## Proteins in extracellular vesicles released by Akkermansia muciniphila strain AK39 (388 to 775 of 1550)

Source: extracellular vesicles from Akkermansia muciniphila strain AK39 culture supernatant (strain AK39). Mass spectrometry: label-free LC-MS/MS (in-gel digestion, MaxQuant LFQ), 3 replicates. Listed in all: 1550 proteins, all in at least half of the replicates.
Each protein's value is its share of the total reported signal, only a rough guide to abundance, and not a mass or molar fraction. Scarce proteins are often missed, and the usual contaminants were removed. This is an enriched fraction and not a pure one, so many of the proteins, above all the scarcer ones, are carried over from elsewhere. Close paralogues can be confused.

Gene or accession,Description,Share (ppm),Found in
WP_022397595.1,biopolymer transporter ExbD,290,3/3
WP_102734742.1,beta-N-acetylglucosaminidase domain-containing protein,290,3/3
WP_102721516.1,family 20 glycosylhydrolase,290,3/3
WP_102721374.1,beta-N-acetylglucosaminidase domain-containing protein,290,3/3
WP_102721875.1,ABC transporter ATP-binding protein,290,3/3
WP_102722487.1,serine--tRNA ligase,290,3/3
WP_022198536.1,hypothetical protein,290,3/3
WP_180970920.1,sulfite reductase subunit alpha,290,3/3
WP_022397800.1,DUF4982 domain-containing protein,290,3/3
WP_102734555.1,hypothetical protein,290,3/3
WP_022396815.1,2-oxo acid dehydrogenase subunit E2,290,3/3
WP_022397247.1,indole-3-glycerol-phosphate synthase,290,3/3
WP_102721947.1,"bifunctional 3,4-dihydroxy-2-butanone-4-phosphate synthase/GTP cyclohydrolase II",280,3/3
WP_128191236.1,autotransporter-associated beta strand repeat-containing protein,280,3/3
WP_102721220.1,tetratricopeptide repeat protein,280,3/3
WP_102722311.1,serine/threonine protein kinase,280,3/3
WP_102721026.1,acyl-ACP--UDP-N-acetylglucosamine O-acyltransferase,280,3/3
WP_022395989.1,ATP-binding protein,280,3/3
WP_022396684.1,DoxX family membrane protein,280,3/3
WP_102721049.1,phospho-sugar mutase,270,3/3
WP_022397555.1,hypothetical protein,270,3/3
WP_022396939.1,tetratricopeptide repeat protein,270,3/3
WP_102721963.1,glutamate decarboxylase,270,3/3
WP_022397298.1,rubrerythrin,270,3/3
WP_012419757.1,phosphoglycerate dehydrogenase,270,3/3
WP_128153747.1,signal recognition particle-docking protein FtsY,270,3/3
WP_022395962.1,catalase HPII,270,3/3
WP_162852045.1,aminotransferase class I/II-fold pyridoxal phosphate-dependent enzyme,270,3/3
WP_022398188.1,prolipoprotein diacylglyceryl transferase,270,3/3
WP_102721355.1,glycine C-acetyltransferase,270,3/3
WP_161994055.1,insulinase family protein,270,3/3
WP_102722916.1,hypothetical protein,270,3/3
WP_102753008.1,hypothetical protein,270,3/3
WP_022397485.1,hypothetical protein,270,2/3
WP_128153533.1,PEGA domain-containing protein,270,3/3
WP_102734160.1,GDP-L-fucose synthase,270,3/3
WP_162852042.1,RidA family protein,260,3/3
WP_102722661.1,aminomethyl-transferring glycine dehydrogenase,260,3/3
WP_022395924.1,hypothetical protein,260,3/3
WP_102721531.1,6-carboxytetrahydropterin synthase,260,3/3
WP_022397588.1,Rne/Rng family ribonuclease,260,3/3
WP_102722653.1,GDSL-type esterase/lipase family protein,260,3/3
WP_102721859.1,valine--tRNA ligase,260,3/3
WP_205575930.1,glycosyltransferase,260,3/3
WP_094139648.1,hypothetical protein,260,3/3
WP_128153839.1,M42 family metallopeptidase,260,3/3
WP_022198195.1,hypothetical protein,260,3/3
WP_022398257.1,AGE family epimerase/isomerase,260,3/3
WP_022397747.1,"1,4-dihydroxy-2-naphthoyl-CoA synthase",260,3/3
WP_102721369.1,ATP-dependent Clp protease ATP-binding subunit,260,3/3
WP_022396604.1,RIP metalloprotease RseP,250,3/3
WP_102734772.1,arylsulfatase,250,3/3
WP_102736636.1,hypothetical protein,250,3/3
WP_012420813.1,MoxR family ATPase,250,3/3
WP_094139629.1,MotA/TolQ/ExbB proton channel family protein,250,3/3
WP_022398263.1,NAD(P)-dependent oxidoreductase,250,3/3
WP_102721739.1,threonine--tRNA ligase,250,3/3
WP_102721450.1,hypothetical protein,250,3/3
WP_012420604.1,hypothetical protein,250,3/3
WP_205575936.1,autotransporter-associated beta strand repeat-containing protein,250,3/3
WP_102722735.1,prepilin-type N-terminal cleavage/methylation domain-containing protein,250,3/3
WP_102721223.1,pilus assembly protein PilM,240,3/3
WP_102722569.1,serine hydrolase,240,3/3
WP_102722897.1,Asp-tRNA(Asn)/Glu-tRNA(Gln) amidotransferase subunit GatA,240,3/3
WP_102721443.1,M15 family metallopeptidase,240,3/3
WP_205597355.1,F0F1 ATP synthase subunit beta,240,3/3
WP_102722199.1,hypothetical protein,240,3/3
WP_102722537.1,autotransporter outer membrane beta-barrel domain-containing protein,240,3/3
WP_102721477.1,glycosyltransferase,240,3/3
WP_180971099.1,GreA/GreB family elongation factor,240,3/3
WP_102732184.1,ACP S-malonyltransferase,240,3/3
WP_205597363.1,discoidin domain-containing protein,240,3/3
WP_046437926.1,glutamate decarboxylase,240,3/3
WP_102722231.1,aconitate hydratase AcnA,240,3/3
WP_102722687.1,YdjY domain-containing protein,240,3/3
WP_102721067.1,hypothetical protein,240,3/3
WP_022396583.1,hypothetical protein,240,3/3
WP_022397519.1,ABC transporter ATP-binding protein/permease,230,3/3
WP_102721571.1,thiazole synthase,230,3/3
WP_022396554.1,alpha-L-fucosidase,230,3/3
WP_022396370.1,translational GTPase TypA,230,3/3
WP_046436699.1,Fe-S cluster assembly ATPase SufC,230,3/3
WP_102722494.1,adenylosuccinate synthase,230,3/3
WP_146016571.1,30S ribosomal protein S11,230,3/3
WP_180971134.1,lipid A deacylase LpxR family protein,230,3/3
WP_102722700.1,ATP synthase F1 subunit gamma,230,3/3
WP_022198477.1,phosphoribosylformylglycinamidine cyclo-ligase,230,3/3
WP_022396299.1,UMP kinase,220,3/3
WP_102721840.1,leucine--tRNA ligase,220,3/3
WP_102734827.1,1-deoxy-D-xylulose-5-phosphate synthase,220,3/3
WP_102721447.1,hypothetical protein,220,3/3
WP_022396211.1,UDP-glucose/GDP-mannose dehydrogenase family protein,220,3/3
WP_022398267.1,YbjN domain-containing protein,220,3/3
WP_102721193.1,RHS repeat-associated core domain-containing protein,220,3/3
WP_046436712.1,F0F1 ATP synthase subunit delta,220,3/3
WP_180970935.1,autotransporter outer membrane beta-barrel domain-containing protein,220,3/3
WP_022396811.1,efflux RND transporter periplasmic adaptor subunit,220,3/3
WP_146017915.1,hypothetical protein,220,3/3
WP_022198260.1,glycoside hydrolase family 57 protein,220,3/3
WP_102734829.1,ABC transporter ATP-binding protein,220,2/3
WP_102722128.1,DUF5343 domain-containing protein,210,3/3
WP_022397114.1,glucosamine-6-phosphate deaminase,210,3/3
WP_240454332.1,"alpha-1,2-fucosyltransferase",210,3/3
WP_102721803.1,dihydrolipoyl dehydrogenase,210,3/3
WP_240454386.1,citrate synthase,210,3/3
WP_022397465.1,aspartate carbamoyltransferase catalytic subunit,210,3/3
WP_102721222.1,Amuc_1100 family pilus-like protein,210,3/3
WP_022396808.1,PepSY-like domain-containing protein,210,3/3
WP_102734964.1,preprotein translocase subunit SecG,210,3/3
WP_102733699.1,serine O-acetyltransferase,210,3/3
WP_179218865.1,sigma-70 family RNA polymerase sigma factor,210,3/3
WP_102721907.1,quinone-dependent dihydroorotate dehydrogenase,210,3/3
WP_102722551.1,protein translocase subunit SecD,210,3/3
WP_102722540.1,superoxide dismutase,200,3/3
WP_102721767.1,histidinol dehydrogenase,200,3/3
WP_162610392.1,insulinase family protein,200,2/3
WP_022397049.1,glutaminase A,200,3/3
WP_102721996.1,L-fucose isomerase,200,3/3
WP_022396916.1,transcription termination factor NusA,200,3/3
WP_022396618.1,hypothetical protein,200,3/3
WP_205575876.1,hypothetical protein,200,3/3
WP_022397583.1,hypothetical protein,200,3/3
WP_012420765.1,translation initiation factor IF-3,200,3/3
WP_022397536.1,CTP synthase,200,3/3
WP_102733072.1,phosphopyruvate hydratase,200,3/3
WP_232051429.1,sugar-binding protein,200,2/3
WP_102722167.1,lysophospholipid acyltransferase family protein,200,3/3
WP_205575932.1,autotransporter domain-containing protein,200,3/3
WP_022398317.1,response regulator transcription factor,200,3/3
WP_102722484.1,"L,D-transpeptidase",200,3/3
WP_022397001.1,ParA family protein,190,3/3
WP_012421003.1,sel1 repeat family protein,190,3/3
WP_146018122.1,polysaccharide pyruvyl transferase family protein,190,3/3
WP_022197928.1,hypothetical protein,190,3/3
WP_102732197.1,YicC family protein,190,3/3
WP_022396154.1,HAD hydrolase-like protein,190,3/3
WP_102721852.1,hypothetical protein,190,3/3
WP_102721714.1,glycine--tRNA ligase,190,3/3
WP_022198052.1,ABC transporter ATP-binding protein,190,3/3
WP_065529542.1,signal peptidase II,190,2/3
rpsP,Small ribosomal subunit protein bS16,190,2/3
WP_102733060.1,sugar phosphate nucleotidyltransferase,190,3/3
WP_102721201.1,methionine adenosyltransferase,190,3/3
WP_022397257.1,sigma-70 family RNA polymerase sigma factor,190,3/3
WP_102722045.1,VWA domain-containing protein,190,3/3
WP_102721685.1,lysine--tRNA ligase,190,3/3
WP_022397296.1,hypothetical protein,190,3/3
WP_161994134.1,M28 family peptidase,190,2/3
WP_022398351.1,MotA/TolQ/ExbB proton channel family protein,190,3/3
WP_102721743.1,SDR family oxidoreductase,190,3/3
WP_102721221.1,hypothetical protein,190,3/3
WP_022396300.1,ribosome recycling factor,190,3/3
WP_022395928.1,hypothetical protein,190,3/3
WP_022396050.1,RrF2 family transcriptional regulator,190,3/3
WP_102735011.1,NADP-dependent isocitrate dehydrogenase,180,3/3
WP_102734853.1,UDP-3-O-(3-hydroxymyristoyl)glucosamine N-acyltransferase,180,3/3
WP_022396459.1,transcriptional repressor,180,3/3
WP_146018227.1,dihydroorotase,180,3/3
WP_240454321.1,RNA polymerase sigma factor,180,3/3
WP_102722100.1,3-isopropylmalate dehydratase large subunit,180,3/3
WP_102734355.1,discoidin domain-containing protein,180,3/3
WP_102722686.1,terpene cyclase/mutase family protein,180,3/3
WP_046437838.1,valine--tRNA ligase,180,3/3
WP_240454312.1,DedA family protein,180,3/3
WP_205575901.1,host nuclease inhibitor protein,180,3/3
WP_146019163.1,hypothetical protein,180,3/3
WP_102721034.1,isoleucine--tRNA ligase,180,3/3
WP_102721791.1,hypothetical protein,180,3/3
WP_240454377.1,methionyl-tRNA formyltransferase,180,3/3
WP_102722587.1,hypothetical protein,180,3/3
WP_102734694.1,bifunctional proline dehydrogenase/L-glutamate gamma-semialdehyde dehydrogenase,180,3/3
WP_012419734.1,OmpA family protein,170,3/3
WP_102721501.1,SEL1-like repeat protein,170,3/3
WP_102721366.1,2-isopropylmalate synthase,170,3/3
WP_022398201.1,lipoyl synthase,170,3/3
WP_012420991.1,homoserine dehydrogenase,170,3/3
WP_240454387.1,serine hydroxymethyltransferase,170,3/3
WP_102752970.1,hypothetical protein,170,3/3
WP_022398237.1,homoserine dehydrogenase,170,3/3
WP_102734784.1,CTP synthase,170,3/3
WP_002321849.1,23S rRNA (adenine(2058)-N(6))-methyltransferase Erm(B),170,3/3
WP_102722307.1,hypothetical protein,170,3/3
WP_022396393.1,prepilin-type N-terminal cleavage/methylation domain-containing protein,170,3/3
WP_022397119.1,class I SAM-dependent rRNA methyltransferase,170,3/3
WP_022198784.1,carboxy terminal-processing peptidase,170,3/3
WP_102721724.1,ornithine carbamoyltransferase,170,3/3
WP_240454376.1,sodium/solute symporter,170,3/3
WP_022396814.1,transketolase,170,3/3
WP_146019678.1,hypothetical protein,170,3/3
WP_102721071.1,hypothetical protein,170,3/3
WP_102721758.1,DNA topoisomerase (ATP-hydrolyzing) subunit B,170,3/3
WP_102721807.1,TonB-dependent receptor,170,3/3
WP_102732005.1,LPS export ABC transporter ATP-binding protein,160,3/3
WP_102734549.1,DUF4982 domain-containing protein,160,3/3
WP_022396531.1,30S ribosomal protein S21,160,3/3
WP_240454371.1,thiamine pyrophosphate-dependent dehydrogenase E1 component subunit alpha,160,3/3
WP_102721167.1,Hsp33 family molecular chaperone HslO,160,3/3
ruvC,Crossover junction endodeoxyribonuclease RuvC,160,3/3
WP_102721564.1,YebC/PmpR family DNA-binding transcriptional regulator,160,3/3
WP_022198485.1,NUDIX domain-containing protein,160,3/3
WP_161994145.1,NAD(+)/NADH kinase,160,3/3
WP_046435767.1,type II secretion system F family protein,160,3/3
WP_102721396.1,proline--tRNA ligase,160,3/3
WP_022397797.1,50S ribosomal protein L29,160,3/3
WP_022396832.1,acetylornithine transaminase,160,3/3
WP_102733475.1,ABC transporter ATP-binding protein,160,3/3
WP_065528798.1,carboxylating nicotinate-nucleotide diphosphorylase,160,3/3
WP_102722645.1,hypothetical protein,160,3/3
WP_012420424.1,hypothetical protein,160,3/3
WP_102753007.1,autotransporter domain-containing protein,160,3/3
WP_180971071.1,redoxin domain-containing protein,160,3/3
WP_022397507.1,saccharopine dehydrogenase family protein,160,3/3
WP_102721498.1,Gfo/Idh/MocA family oxidoreductase,160,3/3
WP_102721766.1,TetR/AcrR family transcriptional regulator,160,3/3
WP_012420611.1,SsrA-binding protein SmpB,160,3/3
WP_022396274.1,dihydropteroate synthase,160,3/3
WP_102722828.1,riboflavin synthase,160,3/3
WP_022396528.1,MFS transporter,160,3/3
WP_102721957.1,ribosome biogenesis GTPase Der,160,3/3
WP_102721722.1,ABC transporter ATP-binding protein,160,3/3
WP_102721039.1,3-deoxy-manno-octulosonate cytidylyltransferase,150,3/3
WP_102722610.1,polysaccharide export protein,150,3/3
WP_102722923.1,hypothetical protein,150,3/3
WP_031931491.1,hypothetical protein,150,3/3
WP_102721567.1,autotransporter domain-containing protein,150,3/3
WP_102722662.1,glycine cleavage system aminomethyltransferase GcvT,150,3/3
WP_102721905.1,autotransporter domain-containing protein,150,3/3
WP_102721055.1,thioredoxin family protein,150,3/3
WP_022198472.1,DEAD/DEAH box helicase,150,3/3
WP_102734639.1,pyrroline-5-carboxylate reductase,150,3/3
WP_022396219.1,phosphate acyltransferase,150,3/3
WP_102734703.1,adenylosuccinate synthase,150,3/3
WP_012419843.1,"exosortase system-associated protein, TIGR04073 family",150,3/3
WP_022397530.1,type IV pilus twitching motility protein PilT,150,3/3
WP_046435690.1,TonB-dependent receptor,150,3/3
WP_012419864.1,DNA polymerase III subunit beta,150,3/3
WP_012420536.1,outer membrane lipoprotein-sorting protein,150,3/3
WP_022396699.1,bifunctional methylenetetrahydrofolate dehydrogenase/methenyltetrahydrofolate cyclohydrolase FolD,150,3/3
WP_102721539.1,LPS export ABC transporter ATP-binding protein,150,3/3
WP_022396633.1,type II secretion system F family protein,150,2/3
WP_205575883.1,hypothetical protein,150,3/3
WP_102722333.1,DNA adenine methylase,150,3/3
rpmG,Large ribosomal subunit protein bL33,150,2/3
WP_102721543.1,autotransporter domain-containing protein,150,3/3
WP_012420455.1,type I glyceraldehyde-3-phosphate dehydrogenase,150,3/3
WP_102722585.1,hypothetical protein,150,3/3
WP_022396460.1,50S ribosomal protein L27,150,2/3
WP_022396205.1,NAD(P)H-dependent oxidoreductase,150,3/3
WP_180971103.1,outer membrane protein assembly factor BamA,150,3/3
atpG,ATP synthase gamma chain,150,3/3
WP_102722055.1,hypothetical protein,150,3/3
WP_102722659.1,sulfatase-like hydrolase/transferase,150,3/3
WP_102732330.1,SDR family NAD(P)-dependent oxidoreductase,150,3/3
WP_102721950.1,23S rRNA (adenine(2503)-C(2))-methyltransferase RlmN,150,3/3
WP_240454384.1,alanine--tRNA ligase,150,3/3
WP_022397927.1,LysM peptidoglycan-binding domain-containing protein,140,3/3
WP_012419766.1,flotillin-like protein FloA,140,3/3
WP_022398067.1,dipeptidase,140,3/3
WP_128157609.1,autotransporter-associated beta strand repeat-containing protein,140,3/3
WP_240454372.1,uroporphyrinogen-III C-methyltransferase,140,3/3
WP_012420029.1,fumarate reductase/succinate dehydrogenase flavoprotein subunit,140,3/3
WP_102721036.1,DUF1573 domain-containing protein,140,3/3
WP_022396588.1,carbamoyl-phosphate synthase large subunit,140,3/3
WP_102721116.1,E3 binding domain-containing protein,140,3/3
WP_102731255.1,hypothetical protein,140,3/3
WP_102722090.1,metallophosphatase family protein,140,3/3
WP_102722859.1,phosphoribosylformylglycinamidine synthase subunit PurL,140,3/3
WP_012421141.1,carbon-nitrogen hydrolase,140,3/3
nrdR,Transcriptional repressor NrdR,140,3/3
WP_022397339.1,orotate phosphoribosyltransferase,140,3/3
WP_012420366.1,beta-ketoacyl-ACP synthase II,140,3/3
WP_102721538.1,hypothetical protein,140,3/3
WP_102722053.1,UDP-N-acetylglucosamine 1-carboxyvinyltransferase,140,3/3
WP_205575898.1,hypothetical protein,140,3/3
WP_022396980.1,30S ribosomal protein S18,140,3/3
WP_065529034.1,ferritin,140,3/3
WP_180971010.1,ribonuclease D,140,3/3
WP_022397542.1,F0F1 ATP synthase subunit alpha,140,3/3
WP_022396095.1,3-isopropylmalate dehydrogenase,140,3/3
WP_022396666.1,NADH-quinone oxidoreductase subunit J,130,3/3
WP_102722663.1,redox-regulated ATPase YchF,130,3/3
WP_102722039.1,7-cyano-7-deazaguanine synthase QueC,130,3/3
WP_022397016.1,tryptophan--tRNA ligase,130,3/3
WP_102721096.1,hypothetical protein,130,3/3
WP_249741869.1,orotidine-5-phosphate decarboxylase,130,3/3
WP_180971122.1,DNA polymerase III subunit delta,130,3/3
WP_102721678.1,aminotransferase class I/II-fold pyridoxal phosphate-dependent enzyme,130,3/3
WP_022197331.1,Mrp/NBP35 family ATP-binding protein,130,3/3
WP_012420648.1,NAD(P)H-dependent oxidoreductase subunit E,130,3/3
WP_022398069.1,phosphoenolpyruvate--protein phosphotransferase,130,3/3
WP_102721863.1,"2,3-bisphosphoglycerate-independent phosphoglycerate mutase",130,3/3
WP_022396940.1,methylenetetrahydrofolate reductase,130,3/3
WP_022197881.1,50S ribosomal protein L11,130,3/3
WP_102722241.1,portal protein,130,3/3
WP_022397396.1,M3 family metallopeptidase,130,3/3
WP_180971141.1,PDZ domain-containing protein,130,3/3
WP_102721577.1,hypothetical protein,130,3/3
WP_094140690.1,hypothetical protein,130,3/3
WP_204223476.1,aminotransferase class I/II-fold pyridoxal phosphate-dependent enzyme,120,3/3
WP_102733653.1,redox-regulated ATPase YchF,120,3/3
WP_022397567.1,glutamate 5-kinase,120,3/3
WP_102722582.1,16S rRNA (uracil(1498)-N(3))-methyltransferase,120,3/3
WP_102713851.1,sodium ion-translocating decarboxylase subunit beta,120,3/3
WP_022395958.1,bifunctional proline dehydrogenase/L-glutamate gamma-semialdehyde dehydrogenase,120,3/3
WP_146018200.1,hypothetical protein,120,3/3
WP_022396881.1,nucleoside monophosphate kinase,120,3/3
WP_102721370.1,protein arginine kinase,120,3/3
WP_102753021.1,redoxin family protein,120,3/3
WP_102733842.1,protein arginine kinase,120,3/3
WP_022398335.1,VOC family protein,120,3/3
WP_161994061.1,"L,D-transpeptidase",120,3/3
WP_094139364.1,DNA polymerase III subunit gamma/tau,120,3/3
WP_146018276.1,hypothetical protein,120,3/3
WP_102722567.1,thioredoxin family protein,120,3/3
WP_042449043.1,Holliday junction branch migration protein RuvA,120,3/3
WP_102722138.1,DNA (cytosine-5-)-methyltransferase,120,3/3
WP_102722902.1,hypothetical protein,120,3/3
WP_205575952.1,hypothetical protein,120,3/3
WP_102722157.1,phosphoribosyl-AMP cyclohydrolase,120,3/3
WP_128153909.1,autotransporter domain-containing protein,120,3/3
WP_022396878.1,50S ribosomal protein L15,120,2/3
WP_022397714.1,undecaprenyldiphospho-muramoylpentapeptide beta-N-acetylglucosaminyltransferase,120,3/3
WP_102722151.1,carbamoyl-phosphate synthase large subunit,120,3/3
WP_205575910.1,site-specific DNA-methyltransferase,120,3/3
WP_146018286.1,"L,D-transpeptidase family protein",120,3/3
WP_205575948.1,chorismate synthase,120,3/3
WP_102721682.1,NAD(P)-dependent glycerol-3-phosphate dehydrogenase,120,3/3
WP_240042797.1,arginine--tRNA ligase,110,3/3
WP_102721552.1,hypothetical protein,110,3/3
WP_012420096.1,methylenetetrahydrofolate reductase,110,3/3
WP_102722171.1,autotransporter-associated beta strand repeat-containing protein,110,3/3
WP_102721515.1,NAD(P)H-dependent oxidoreductase,110,3/3
WP_180971001.1,HD domain-containing protein,110,3/3
WP_022196979.1,chorismate synthase,110,3/3
WP_022396960.1,GYF domain-containing protein,110,3/3
WP_022397527.1,DUF883 C-terminal domain-containing protein,110,3/3
WP_012420095.1,cell division protein ZapB,110,3/3
WP_022398232.1,thioredoxin domain-containing protein,110,3/3
WP_205575879.1,hypothetical protein,110,3/3
WP_102721731.1,methyltransferase domain-containing protein,110,3/3
WP_102721137.1,LysM peptidoglycan-binding domain-containing protein,110,2/3
WP_102720975.1,sel1 repeat family protein,110,3/3
folD,Bifunctional protein FolD,110,3/3
WP_022397733.1,squalene/phytoene synthase family protein,110,3/3
WP_102734890.1,1-acyl-sn-glycerol-3-phosphate acyltransferase,110,3/3
WP_022396544.1,ABC transporter ATP-binding protein,110,3/3
WP_205597364.1,zinc metallopeptidase,110,3/3
WP_012420895.1,peptide deformylase,110,3/3
WP_102722767.1,hypothetical protein,110,3/3
WP_102735417.1,hypothetical protein,110,3/3
WP_102721981.1,hypothetical protein,110,3/3
WP_102722339.1,efflux RND transporter permease subunit,110,3/3
WP_022398063.1,YggS family pyridoxal phosphate-dependent enzyme,110,3/3
WP_102721732.1,UTP--glucose-1-phosphate uridylyltransferase,110,3/3
WP_240454303.1,carboxy terminal-processing peptidase,110,3/3
WP_102732570.1,thioredoxin family protein,110,3/3
WP_022396683.1,M15 family metallopeptidase,100,3/3
WP_022396372.1,glycoside hydrolase family 16 protein,100,3/3
WP_102721073.1,arylsulfatase,100,3/3
WP_012420472.1,UDP-glucose/GDP-mannose dehydrogenase family protein,100,3/3
WP_102722179.1,carbohydrate porin,100,3/3
WP_102721226.1,aminopeptidase P N-terminal domain-containing protein,100,3/3
WP_205575882.1,hypothetical protein,100,3/3
WP_046435245.1,methionine--tRNA ligase,100,3/3
WP_102722931.1,type I-C CRISPR-associated protein Cas7/Csd2,100,3/3
WP_102721288.1,cytochrome c family protein,100,2/3
WP_022396411.1,glycosyltransferase family 10,100,3/3
WP_022397357.1,hypothetical protein,100,3/3
WP_161994092.1,prepilin-type N-terminal cleavage/methylation domain-containing protein,100,3/3
WP_102722593.1,bifunctional glutamate N-acetyltransferase/amino-acid acetyltransferase ArgJ,100,3/3
WP_022397088.1,Gldg family protein,100,3/3
WP_102721092.1,MG2 domain-containing protein,99,3/3
WP_180970958.1,outer membrane lipoprotein-sorting protein,99,3/3
WP_022398325.1,preQ(1) synthase,99,3/3
WP_102722288.1,methionine synthase,98,3/3
WP_102722576.1,EpsI family protein,98,3/3
WP_146017768.1,hypothetical protein,98,3/3
WP_022198325.1,hypothetical protein,97,3/3
WP_102721845.1,HDIG domain-containing protein,97,3/3
WP_102735001.1,formate C-acetyltransferase,97,3/3
WP_022397531.1,type IV pilus twitching motility protein PilT,97,3/3
WP_146019621.1,hypothetical protein,97,3/3
WP_102733082.1,hypothetical protein,96,3/3
WP_102722875.1,hypothetical protein,96,3/3
WP_249741872.1,ATP-dependent zinc metalloprotease FtsH,95,3/3
WP_022197784.1,ADP-glyceromanno-heptose 6-epimerase,95,3/3
WP_180971125.1,SDR family oxidoreductase,95,3/3
WP_102721968.1,aldo/keto reductase,94,3/3